# Neurospora crassa NCU00293 NAD(+) diphosphatase

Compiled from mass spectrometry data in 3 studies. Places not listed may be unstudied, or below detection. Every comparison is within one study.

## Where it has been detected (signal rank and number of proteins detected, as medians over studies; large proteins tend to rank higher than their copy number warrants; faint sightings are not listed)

* mycelium  rank 1100 of 3600 (1 study)
* conidia  rank 1300 of 3600 (1 study)
* cultured cells  rank 1300 of 3200 (2 studies, 1100 to 1500)